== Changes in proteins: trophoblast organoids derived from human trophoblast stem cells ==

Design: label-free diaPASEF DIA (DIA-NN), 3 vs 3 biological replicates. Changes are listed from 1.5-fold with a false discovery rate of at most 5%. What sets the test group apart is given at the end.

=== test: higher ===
{"symbol": "RIGI", "protein_name": "Antiviral innate immune response receptor RIG-I", "fold_change": "4x", "consistent_replicates": "3/3"}
{"symbol": "SP100", "protein_name": "Nuclear autoantigen Sp-100", "fold_change": "3.9x", "consistent_replicates": "3/3"}
{"symbol": "ISG15", "protein_name": "Ubiquitin-like protein ISG15", "fold_change": "3.8x", "consistent_replicates": "3/3"}
{"symbol": "HLA-G", "protein_name": "HLA class I histocompatibility antigen, alpha chain G", "fold_change": "3.6x", "consistent_replicates": "3/3"}
{"symbol": "IFITM1/IFITM3/IFITM2", "protein_name": "Interferon-induced transmembrane protein 1", "fold_change": "3.6x", "consistent_replicates": "3/3"}
{"symbol": "APOL2", "protein_name": "Apolipoprotein L2", "fold_change": "3.6x", "consistent_replicates": "3/3"}
{"symbol": "LGALS3BP", "protein_name": "Galectin-3-binding protein", "fold_change": "3.6x", "consistent_replicates": "3/3"}
{"symbol": "DTX3L", "protein_name": "E3 ubiquitin-protein ligase DTX3L", "fold_change": "3.5x", "consistent_replicates": "3/3"}
{"symbol": "CASP4", "protein_name": "Caspase-4", "fold_change": "3.1x", "consistent_replicates": "3/3"}
{"symbol": "TAPBP", "protein_name": "Tapasin", "fold_change": "3x", "consistent_replicates": "3/3"}
{"symbol": "TYMP", "protein_name": "Thymidine phosphorylase", "fold_change": "3x", "consistent_replicates": "3/3"}
{"symbol": "CD69", "protein_name": "Early activation antigen CD69", "fold_change": "2.9x", "consistent_replicates": "3/3"}
{"symbol": "ICAM1", "protein_name": "Intercellular adhesion molecule 1", "fold_change": "2.9x", "consistent_replicates": "3/3"}
{"symbol": "HLA-B/HLA-H/HLA-A/…", "protein_name": "HLA class I histocompatibility antigen, B alpha chain", "fold_change": "2.6x", "consistent_replicates": "3/3"}
{"symbol": "SAMHD1", "protein_name": "Deoxynucleoside triphosphate triphosphohydrolase SAMHD1", "fold_change": "2.4x", "consistent_replicates": "3/3"}
{"symbol": "STAT1", "protein_name": "Signal transducer and activator of transcription 1-alpha/beta", "fold_change": "2.4x", "consistent_replicates": "3/3"}
{"symbol": "LRATD2", "protein_name": "Protein LRATD2", "fold_change": "2.4x", "consistent_replicates": "3/3"}
{"symbol": "TAP1", "protein_name": "Antigen peptide transporter 1", "fold_change": "2.4x", "consistent_replicates": "3/3"}
{"symbol": "MBOAT2", "protein_name": "Membrane-bound glycerophospholipid O-acyltransferase 2", "fold_change": "2.3x", "consistent_replicates": "3/3"}
{"symbol": "LMBRD1", "protein_name": "Lysosomal cobalamin transport escort protein LMBD1", "fold_change": "2.2x", "consistent_replicates": "2/2"}
{"symbol": "GBP1/GBP2", "protein_name": "Guanylate-binding protein 1", "fold_change": "2.1x", "consistent_replicates": "3/3"}
{"symbol": "CD44", "protein_name": "CD44 antigen", "fold_change": "2x", "consistent_replicates": "3/3"}
{"symbol": "NMES1", "protein_name": "Normal mucosa of esophagus-specific gene 1 protein", "fold_change": "2x", "consistent_replicates": "3/3"}
{"symbol": "TAP2/ABCB10/ABCB8", "protein_name": "Antigen peptide transporter 2", "fold_change": "2x", "consistent_replicates": "3/3"}
{"symbol": "B2M", "protein_name": "Beta-2-microglobulin", "fold_change": "2x", "consistent_replicates": "3/3"}
{"symbol": "TRIM21", "protein_name": "E3 ubiquitin-protein ligase TRIM21", "fold_change": "2x", "consistent_replicates": "3/3"}
{"symbol": "SERPINB1", "protein_name": "Leukocyte elastase inhibitor", "fold_change": "2x", "consistent_replicates": "3/3"}
{"symbol": "SERPINB6", "protein_name": "Serpin B6", "fold_change": "1.9x", "consistent_replicates": "3/3"}
{"symbol": "EIF2AK2", "protein_name": "Interferon-induced, double-stranded RNA-activated protein kinase", "fold_change": "1.9x", "consistent_replicates": "3/3"}
{"symbol": "ITPR3", "protein_name": "Inositol 1,4,5-trisphosphate-gated calcium channel ITPR3", "fold_change": "1.9x", "consistent_replicates": "3/3"}
{"symbol": "ANXA9", "protein_name": "Annexin A9", "fold_change": "1.9x", "consistent_replicates": "2/2"}
{"symbol": "PSME2", "protein_name": "Proteasome activator complex subunit 2", "fold_change": "1.9x", "consistent_replicates": "3/3"}
{"symbol": "TRIM25", "protein_name": "E3 ubiquitin/ISG15 ligase TRIM25", "fold_change": "1.9x", "consistent_replicates": "3/3"}
{"symbol": "TDRD7", "protein_name": "Tudor domain-containing protein 7", "fold_change": "1.9x", "consistent_replicates": "3/3"}
{"symbol": "PSG2/PSG3/PSG11", "protein_name": "Pregnancy-specific beta-1-glycoprotein 2", "fold_change": "1.9x", "consistent_replicates": "2/2"}
{"symbol": "LAP3", "protein_name": "Cytosol aminopeptidase", "fold_change": "1.9x", "consistent_replicates": "3/3"}
{"symbol": "CBR4", "protein_name": "3-oxoacyl-[acyl-carrier-protein] reductase", "fold_change": "1.9x", "consistent_replicates": "3/3"}
{"symbol": "SH2D5", "protein_name": "SH2 domain-containing protein 5", "fold_change": "1.9x", "consistent_replicates": "3/3"}
{"symbol": "LAMB3", "protein_name": "Laminin subunit beta-3", "fold_change": "1.8x", "consistent_replicates": "3/3"}
{"symbol": "CASP7", "protein_name": "Caspase-7", "fold_change": "1.8x", "consistent_replicates": "3/3"}
{"symbol": "HLA-C", "protein_name": "HLA class I histocompatibility antigen, C alpha chain", "fold_change": "1.8x", "consistent_replicates": "3/3"}
{"symbol": "UPP1", "protein_name": "Uridine phosphorylase 1", "fold_change": "1.8x", "consistent_replicates": "3/3"}
{"symbol": "PSG3/PSG8", "protein_name": "Pregnancy-specific beta-1-glycoprotein 3", "fold_change": "1.8x", "consistent_replicates": "3/3"}
{"symbol": "PSME1", "protein_name": "Proteasome activator complex subunit 1", "fold_change": "1.8x", "consistent_replicates": "3/3"}
{"symbol": "FBXO6", "protein_name": "F-box only protein 6", "fold_change": "1.8x", "consistent_replicates": "3/3"}
{"symbol": "ERAP1", "protein_name": "Endoplasmic reticulum aminopeptidase 1", "fold_change": "1.8x", "consistent_replicates": "3/3"}
{"symbol": "LAMC2", "protein_name": "Laminin subunit gamma-2", "fold_change": "1.8x", "consistent_replicates": "3/3"}
{"symbol": "RHOF", "protein_name": "Rho-related GTP-binding protein RhoF", "fold_change": "1.8x", "consistent_replicates": "3/3"}
{"symbol": "MYH14", "protein_name": "Myosin-14", "fold_change": "1.8x", "consistent_replicates": "3/3"}
{"symbol": "PPP1R18", "protein_name": "Phostensin", "fold_change": "1.8x", "consistent_replicates": "3/3"}
{"symbol": "MYH11/MYH14", "protein_name": "Myosin-11", "fold_change": "1.7x", "consistent_replicates": "3/3"}
{"symbol": "GSKIP", "protein_name": "GSK3B-interacting protein", "fold_change": "1.7x", "consistent_replicates": "2/2"}
{"symbol": "TRADD", "protein_name": "Tumor necrosis factor receptor type 1-associated DEATH domain protein", "fold_change": "1.7x", "consistent_replicates": "3/3"}
{"symbol": "PNMA5", "protein_name": "Paraneoplastic antigen-like protein 5", "fold_change": "1.7x", "consistent_replicates": "3/3"}
{"symbol": "SIPA1L1", "protein_name": "Signal-induced proliferation-associated 1-like protein 1", "fold_change": "1.7x", "consistent_replicates": "3/3"}
{"symbol": "HELZ2", "protein_name": "3'-5' exoribonuclease HELZ2", "fold_change": "1.7x", "consistent_replicates": "3/3"}
{"symbol": "MGST2", "protein_name": "Microsomal glutathione S-transferase 2", "fold_change": "1.7x", "consistent_replicates": "3/3"}
{"symbol": "UBE2G2", "protein_name": "Ubiquitin-conjugating enzyme E2 G2", "fold_change": "1.7x", "consistent_replicates": "3/3"}
{"symbol": "ALOX5", "protein_name": "Polyunsaturated fatty acid 5-lipoxygenase", "fold_change": "1.7x", "consistent_replicates": "3/3"}
{"symbol": "BORCS5", "protein_name": "BLOC-1-related complex subunit 5", "fold_change": "1.7x", "consistent_replicates": "3/3"}
{"symbol": "MAGEA1/MAGEA4/MAGEA8/…", "protein_name": "Melanoma-associated antigen 1", "fold_change": "1.6x", "consistent_replicates": "3/3"}
{"symbol": "PSG4", "protein_name": "Pregnancy-specific beta-1-glycoprotein 4", "fold_change": "1.6x", "consistent_replicates": "3/3"}
{"symbol": "PDLIM4", "protein_name": "PDZ and LIM domain protein 4", "fold_change": "1.6x", "consistent_replicates": "3/3"}
{"symbol": "PML", "protein_name": "Protein PML", "fold_change": "1.6x", "consistent_replicates": "3/3"}
{"symbol": "KLK6", "protein_name": "Kallikrein-6", "fold_change": "1.6x", "consistent_replicates": "3/3"}
{"symbol": "OPTN", "protein_name": "Optineurin", "fold_change": "1.6x", "consistent_replicates": "3/3"}
{"symbol": "AK4", "protein_name": "Adenylate kinase 4, mitochondrial", "fold_change": "1.6x", "consistent_replicates": "3/3"}
{"symbol": "APOBR", "protein_name": "Apolipoprotein B receptor", "fold_change": "1.6x", "consistent_replicates": "3/3"}
{"symbol": "CAPG", "protein_name": "Macrophage-capping protein", "fold_change": "1.6x", "consistent_replicates": "3/3"}
{"symbol": "DPP4", "protein_name": "Dipeptidyl peptidase 4", "fold_change": "1.6x", "consistent_replicates": "3/3"}
{"symbol": "SH3BGRL3", "protein_name": "SH3 domain-binding glutamic acid-rich-like protein 3", "fold_change": "1.6x", "consistent_replicates": "3/3"}
{"symbol": "RAB27B/RAB27A", "protein_name": "Ras-related protein Rab-27B", "fold_change": "1.6x", "consistent_replicates": "3/3"}
{"symbol": "GPAT3", "protein_name": "Glycerol-3-phosphate acyltransferase 3", "fold_change": "1.6x", "consistent_replicates": "3/3"}
{"symbol": "PKN1", "protein_name": "Serine/threonine-protein kinase N1", "fold_change": "1.6x", "consistent_replicates": "3/3"}
{"symbol": "EFHD1/EFHD2", "protein_name": "EF-hand domain-containing protein D1", "fold_change": "1.6x", "consistent_replicates": "3/3"}
{"symbol": "MAGEA4", "protein_name": "Melanoma-associated antigen 4", "fold_change": "1.6x", "consistent_replicates": "3/3"}
{"symbol": "LLGL2", "protein_name": "LLGL scribble cell polarity complex component 2", "fold_change": "1.5x", "consistent_replicates": "3/3"}
{"symbol": "ANXA4", "protein_name": "Annexin A4", "fold_change": "1.5x", "consistent_replicates": "3/3"}
{"symbol": "PPP3CC", "protein_name": "Serine/threonine-protein phosphatase 2B catalytic subunit gamma isoform", "fold_change": "1.5x", "consistent_replicates": "3/3"}
{"symbol": "RNF170", "protein_name": "E3 ubiquitin-protein ligase RNF170", "fold_change": "1.5x", "consistent_replicates": "3/3"}
{"symbol": "RAB27A", "protein_name": "Ras-related protein Rab-27A", "fold_change": "1.5x", "consistent_replicates": "3/3"}
{"symbol": "PSG9/PSG6/PSG5/…", "protein_name": "Pregnancy-specific beta-1-glycoprotein 9", "fold_change": "1.5x", "consistent_replicates": "3/3"}
{"symbol": "OLR1", "protein_name": "Oxidized low-density lipoprotein receptor 1", "fold_change": "1.5x", "consistent_replicates": "3/3"}
{"symbol": "EFHD2", "protein_name": "EF-hand domain-containing protein D2", "fold_change": "1.5x", "consistent_replicates": "3/3"}
{"symbol": "LAD1", "protein_name": "Ladinin-1", "fold_change": "1.5x", "consistent_replicates": "3/3"}

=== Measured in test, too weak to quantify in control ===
{"gene": "AHNAK2", "description": "Protein AHNAK2", "replicates_detected": "3/3"}
{"gene": "OAS3", "description": "2'-5'-oligoadenylate synthase 3", "replicates_detected": "3/3"}
{"gene": "IFI35", "description": "Interferon-induced 35 kDa protein", "replicates_detected": "3/3"}
{"gene": "IFIH1", "description": "Interferon-induced helicase C domain-containing protein 1", "replicates_detected": "3/3"}
{"gene": "UBE2L6", "description": "Ubiquitin/ISG15-conjugating enzyme E2 L6", "replicates_detected": "3/3"}
{"gene": "PARP9", "description": "Protein mono-ADP-ribosyltransferase PARP9", "replicates_detected": "3/3"}
{"gene": "CMPK2", "description": "UMP-CMP kinase 2, mitochondrial", "replicates_detected": "3/3"}
{"gene": "OAS2", "description": "2'-5'-oligoadenylate synthase 2", "replicates_detected": "3/3"}
{"gene": "AMPD1/AMPD3", "description": "AMP deaminase 1", "replicates_detected": "3/3"}
{"gene": "IFIT3", "description": "Interferon-induced protein with tetratricopeptide repeats 3", "replicates_detected": "3/3"}
{"gene": "BAP1", "description": "Ubiquitin carboxyl-terminal hydrolase BAP1", "replicates_detected": "3/3"}
{"gene": "IRF9", "description": "Interferon regulatory factor 9", "replicates_detected": "3/3"}
{"gene": "TTC13", "description": "Tetratricopeptide repeat protein 13", "replicates_detected": "3/3"}
{"gene": "IFIT1", "description": "Antiviral innate immune response effector IFIT1", "replicates_detected": "3/3"}
{"gene": "NMI", "description": "N-myc-interactor", "replicates_detected": "3/3"}
{"gene": "FUNDC2", "description": "FUN14 domain-containing protein 2", "replicates_detected": "3/3"}
{"gene": "ADO", "description": "2-aminoethanethiol dioxygenase", "replicates_detected": "3/3"}
{"gene": "RELB", "description": "Transcription factor RelB", "replicates_detected": "3/3"}

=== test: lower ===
{"gene": "CRIP2", "protein_name": "Cysteine-rich protein 2", "fold_change": "4.2x", "consistent_replicates": "3/3"}
{"gene": "UCHL1", "protein_name": "Ubiquitin carboxyl-terminal hydrolase isozyme L1", "fold_change": "3.9x", "consistent_replicates": "2/2"}
{"gene": "FABP7", "protein_name": "Fatty acid-binding protein, brain", "fold_change": "3.6x", "consistent_replicates": "3/3"}
{"gene": "HAPLN1", "protein_name": "Hyaluronan and proteoglycan link protein 1", "fold_change": "3.5x", "consistent_replicates": "2/2"}
{"gene": "LIN28A", "protein_name": "Protein lin-28 homolog A", "fold_change": "3.1x", "consistent_replicates": "3/3"}
{"gene": "LRRC15", "protein_name": "Leucine-rich repeat-containing protein 15", "fold_change": "3x", "consistent_replicates": "3/3"}
{"gene": "MYL9", "protein_name": "Myosin regulatory light polypeptide 9", "fold_change": "2.7x", "consistent_replicates": "3/3"}
{"gene": "LGALS16", "protein_name": "Galectin-16", "fold_change": "2.6x", "consistent_replicates": "2/2"}
{"gene": "APOO", "protein_name": "MICOS complex subunit MIC26", "fold_change": "2.6x", "consistent_replicates": "3/3"}
{"gene": "TNFRSF1B", "protein_name": "Tumor necrosis factor receptor superfamily member 1B", "fold_change": "2.5x", "consistent_replicates": "3/3"}
{"gene": "RASSF2", "protein_name": "Ras association domain-containing protein 2", "fold_change": "2.4x", "consistent_replicates": "2/2"}
{"gene": "ALDH1A1/ALDH2", "protein_name": "Aldehyde dehydrogenase 1A1", "fold_change": "2.3x", "consistent_replicates": "3/3"}
{"gene": "FADS3", "protein_name": "Fatty acid desaturase 3", "fold_change": "2.3x", "consistent_replicates": "2/2"}
{"gene": "CGA", "protein_name": "Glycoprotein hormones alpha chain", "fold_change": "2.3x", "consistent_replicates": "3/3"}
{"gene": "SFPQ/NONO", "protein_name": "Splicing factor, proline- and glutamine-rich", "fold_change": "2.2x", "consistent_replicates": "3/3"}
{"gene": "ACTA2/ACTG2/ACTC1/…", "protein_name": "Actin, aortic smooth muscle", "fold_change": "2.1x", "consistent_replicates": "3/3"}
{"gene": "RHBDD2", "protein_name": "Rhomboid domain-containing protein 2", "fold_change": "2.1x", "consistent_replicates": "3/3"}
{"gene": "CAPN6", "protein_name": "Calpain-6", "fold_change": "2.1x", "consistent_replicates": "3/3"}
{"gene": "TUT4", "protein_name": "Terminal uridylyltransferase 4", "fold_change": "2.1x", "consistent_replicates": "2/2"}
{"gene": "ASMTL", "protein_name": "Probable bifunctional dTTP/UTP pyrophosphatase/methyltransferase protein", "fold_change": "2.1x", "consistent_replicates": "3/3"}
{"gene": "OPHN1", "protein_name": "Oligophrenin-1", "fold_change": "2x", "consistent_replicates": "2/2"}
{"gene": "GPT2", "protein_name": "Alanine aminotransferase 2", "fold_change": "2x", "consistent_replicates": "3/3"}
{"gene": "HYOU1", "protein_name": "Hypoxia up-regulated protein 1", "fold_change": "2x", "consistent_replicates": "3/3"}
{"gene": "SDC1", "protein_name": "Syndecan-1", "fold_change": "2x", "consistent_replicates": "3/3"}
{"gene": "CDKN1C", "protein_name": "Cyclin-dependent kinase inhibitor 1C", "fold_change": "2x", "consistent_replicates": "3/3"}
{"gene": "WLS", "protein_name": "Protein wntless homolog", "fold_change": "1.9x", "consistent_replicates": "3/3"}
{"gene": "ABCC1", "protein_name": "Multidrug resistance-associated protein 1", "fold_change": "1.9x", "consistent_replicates": "3/3"}
{"gene": "CBS", "protein_name": "Cystathionine beta-synthase", "fold_change": "1.9x", "consistent_replicates": "3/3"}
{"gene": "CTSC", "protein_name": "Dipeptidyl peptidase 1", "fold_change": "1.8x", "consistent_replicates": "3/3"}
{"gene": "CDO1", "protein_name": "Cysteine dioxygenase type 1", "fold_change": "1.8x", "consistent_replicates": "3/3"}
{"gene": "CRIP1", "protein_name": "Cysteine-rich protein 1", "fold_change": "1.8x", "consistent_replicates": "3/3"}
{"gene": "ERVW-1", "protein_name": "Syncytin-1", "fold_change": "1.8x", "consistent_replicates": "3/3"}
{"gene": "ADAMTS1", "protein_name": "A disintegrin and metalloproteinase with thrombospondin motifs 1", "fold_change": "1.8x", "consistent_replicates": "3/3"}
{"gene": "SLC7A8", "protein_name": "Large neutral amino acids transporter small subunit 2", "fold_change": "1.8x", "consistent_replicates": "3/3"}
{"gene": "SERPINB5", "protein_name": "Serpin B5", "fold_change": "1.8x", "consistent_replicates": "3/3"}
{"gene": "CSRP2", "protein_name": "Cysteine and glycine-rich protein 2", "fold_change": "1.8x", "consistent_replicates": "3/3"}
{"gene": "SLC7A5/SLC7A6/SLC7A7", "protein_name": "Large neutral amino acids transporter small subunit 1", "fold_change": "1.8x", "consistent_replicates": "3/3"}
{"gene": "TAGLN", "protein_name": "Transgelin", "fold_change": "1.7x", "consistent_replicates": "3/3"}
{"gene": "COL1A2", "protein_name": "Collagen alpha-2(I) chain", "fold_change": "1.7x", "consistent_replicates": "3/3"}
{"gene": "SNUPN", "protein_name": "Snurportin-1", "fold_change": "1.7x", "consistent_replicates": "3/3"}
{"gene": "PRSS12", "protein_name": "Neurotrypsin", "fold_change": "1.7x", "consistent_replicates": "3/3"}
{"gene": "DAB2", "protein_name": "Disabled homolog 2", "fold_change": "1.7x", "consistent_replicates": "3/3"}
{"gene": "CBLB", "protein_name": "E3 ubiquitin-protein ligase CBL-B", "fold_change": "1.7x", "consistent_replicates": "3/3"}
{"gene": "MGAT4A", "protein_name": "Alpha-1,3-mannosyl-glycoprotein 4-beta-N-acetylglucosaminyltransferase A", "fold_change": "1.7x", "consistent_replicates": "3/3"}
{"gene": "ANXA8/ANXA8L1", "protein_name": "Annexin A8", "fold_change": "1.7x", "consistent_replicates": "3/3"}
{"gene": "B4GAT1", "protein_name": "Beta-1,4-glucuronyltransferase 1", "fold_change": "1.7x", "consistent_replicates": "3/3"}
{"gene": "TRIM29", "protein_name": "Tripartite motif-containing protein 29", "fold_change": "1.7x", "consistent_replicates": "3/3"}
{"gene": "SPARC", "protein_name": "SPARC", "fold_change": "1.7x", "consistent_replicates": "3/3"}
{"gene": "ELOVL5", "protein_name": "Very long chain fatty acid elongase 5", "fold_change": "1.7x", "consistent_replicates": "3/3"}
{"gene": "CTH", "protein_name": "Cystathionine gamma-lyase", "fold_change": "1.7x", "consistent_replicates": "3/3"}
{"gene": "TMT1A", "protein_name": "Thiol S-methyltransferase TMT1A", "fold_change": "1.6x", "consistent_replicates": "3/3"}
{"gene": "GNE", "protein_name": "Bifunctional UDP-N-acetylglucosamine 2-epimerase/N-acetylmannosamine kinase", "fold_change": "1.6x", "consistent_replicates": "3/3"}
{"gene": "SLC3A2", "protein_name": "Amino acid transporter heavy chain SLC3A2", "fold_change": "1.6x", "consistent_replicates": "3/3"}
{"gene": "TFPI", "protein_name": "Tissue factor pathway inhibitor", "fold_change": "1.6x", "consistent_replicates": "3/3"}
{"gene": "PDF", "protein_name": "Peptide deformylase, mitochondrial", "fold_change": "1.6x", "consistent_replicates": "2/2"}
{"gene": "CA12", "protein_name": "Carbonic anhydrase 12", "fold_change": "1.6x", "consistent_replicates": "3/3"}
{"gene": "SYNGR1", "protein_name": "Synaptogyrin-1", "fold_change": "1.6x", "consistent_replicates": "3/3"}
{"gene": "CGB3/CGB7/CGB1/…", "protein_name": "Choriogonadotropin subunit beta 3", "fold_change": "1.6x", "consistent_replicates": "3/3"}
{"gene": "RCN3", "protein_name": "Reticulocalbin-3", "fold_change": "1.6x", "consistent_replicates": "3/3"}
{"gene": "S1PR2", "protein_name": "Sphingosine 1-phosphate receptor 2", "fold_change": "1.6x", "consistent_replicates": "3/3"}
{"gene": "FSCN1", "protein_name": "Fascin", "fold_change": "1.6x", "consistent_replicates": "3/3"}
{"gene": "JAM3", "protein_name": "Junctional adhesion molecule C", "fold_change": "1.6x", "consistent_replicates": "3/3"}
{"gene": "LAMA2/LAMA1", "protein_name": "Laminin subunit alpha-2", "fold_change": "1.6x", "consistent_replicates": "3/3"}
{"gene": "LDHD", "protein_name": "Probable D-lactate dehydrogenase, mitochondrial", "fold_change": "1.6x", "consistent_replicates": "3/3"}
{"gene": "SUSD2", "protein_name": "Sushi domain-containing protein 2", "fold_change": "1.6x", "consistent_replicates": "3/3"}
{"gene": "CTSH", "protein_name": "Pro-cathepsin H", "fold_change": "1.6x", "consistent_replicates": "3/3"}
{"gene": "TUSC3", "protein_name": "Dolichyl-diphosphooligosaccharide--protein glycosyltransferase subunit TUSC3", "fold_change": "1.6x", "consistent_replicates": "3/3"}
{"gene": "CRYBG1", "protein_name": "Beta/gamma crystallin domain-containing protein 1", "fold_change": "1.6x", "consistent_replicates": "3/3"}
{"gene": "FKBP10", "protein_name": "Peptidyl-prolyl cis-trans isomerase FKBP10", "fold_change": "1.6x", "consistent_replicates": "3/3"}
{"gene": "LAMA1", "protein_name": "Laminin subunit alpha-1", "fold_change": "1.6x", "consistent_replicates": "3/3"}
{"gene": "PRPS1", "protein_name": "Ribose-phosphate pyrophosphokinase 1", "fold_change": "1.6x", "consistent_replicates": "3/3"}
{"gene": "DLX3", "protein_name": "Homeobox protein DLX-3", "fold_change": "1.6x", "consistent_replicates": "2/2"}
{"gene": "PAGE4", "protein_name": "P antigen family member 4", "fold_change": "1.6x", "consistent_replicates": "3/3"}
{"gene": "TUBA4A", "protein_name": "Tubulin alpha-4A chain", "fold_change": "1.6x", "consistent_replicates": "2/2"}
{"gene": "ACADSB", "protein_name": "Short/branched chain specific acyl-CoA dehydrogenase, mitochondrial", "fold_change": "1.5x", "consistent_replicates": "3/3"}
{"gene": "MAN1A2", "protein_name": "Mannosyl-oligosaccharide 1,2-alpha-mannosidase IB", "fold_change": "1.5x", "consistent_replicates": "3/3"}
{"gene": "SLC43A2", "protein_name": "Large neutral amino acids transporter small subunit 4", "fold_change": "1.5x", "consistent_replicates": "3/3"}
{"gene": "CLU", "protein_name": "Clusterin", "fold_change": "1.5x", "consistent_replicates": "3/3"}
{"gene": "PHYH", "protein_name": "Phytanoyl-CoA dioxygenase, peroxisomal", "fold_change": "1.5x", "consistent_replicates": "3/3"}
{"gene": "RYBP", "protein_name": "RING1 and YY1-binding protein", "fold_change": "1.5x", "consistent_replicates": "3/3"}
{"gene": "PEG10", "protein_name": "Retrotransposon-derived protein PEG10", "fold_change": "1.5x", "consistent_replicates": "3/3"}
{"gene": "HSD3B1/HSD3B2", "protein_name": "3 beta-hydroxysteroid dehydrogenase/Delta 5-->4-isomerase type 1", "fold_change": "1.5x", "consistent_replicates": "3/3"}
{"gene": "CAB39L", "protein_name": "Calcium-binding protein 39-like", "fold_change": "1.5x", "consistent_replicates": "3/3"}
{"gene": "LYN", "protein_name": "Tyrosine-protein kinase Lyn", "fold_change": "1.5x", "consistent_replicates": "3/3"}
{"gene": "ALDH6A1", "protein_name": "Methylmalonate-semialdehyde/malonate-semialdehyde dehydrogenase [acylating], mitochondrial", "fold_change": "1.5x", "consistent_replicates": "3/3"}
{"gene": "KNOP1", "protein_name": "Lysine-rich nucleolar protein 1", "fold_change": "1.5x", "consistent_replicates": "3/3"}
{"gene": "SERPINH1", "protein_name": "Serpin H1", "fold_change": "1.5x", "consistent_replicates": "3/3"}
{"gene": "LRP2", "protein_name": "Low-density lipoprotein receptor-related protein 2", "fold_change": "1.5x", "consistent_replicates": "3/3"}
{"gene": "NID2", "protein_name": "Nidogen-2", "fold_change": "1.5x", "consistent_replicates": "3/3"}
{"gene": "ADISSP", "protein_name": "Adipose-secreted signaling protein", "fold_change": "1.5x", "consistent_replicates": "3/3"}

The two groups: BAP1 overexpression vs control. Trophoblast organoids were grown in Matrigel from human blastocyst-derived trophoblast stem cells, with or without enforced expression of BAP1, and whole-organoid proteomes were compared. BAP1 is a deubiquitinase that forms the PR-DUB complex with ASXL cofactors and removes monoubiquitin from histone H2A to regulate gene expression. BAP1 and its cofactors ASXL2 and ASXL3 are raised in placentas from early-onset preeclampsia. Trophoblast organoids model the villous placenta, in which cytotrophoblasts fuse to form hormone-producing syncytiotrophoblast.

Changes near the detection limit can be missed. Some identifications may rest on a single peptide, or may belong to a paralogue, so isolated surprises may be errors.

Many of the proteins that rise form a coherent interferon-response program: ISG15, STAT1, IRF9, RIG-I, IFIH1, OAS2, OAS3 and IFIT3, together with the class I antigen-presentation machinery (HLA class I chains, B2M, TAP1, TAP2, tapasin). Among the proteins that fall are the glycoprotein hormone alpha chain CGA and syndecan-1, both features of syncytiotrophoblast, in line with impaired syncytial maturation. How the control organoids were engineered is not described, so part of the interferon response could reflect the expression system rather than BAP1 itself.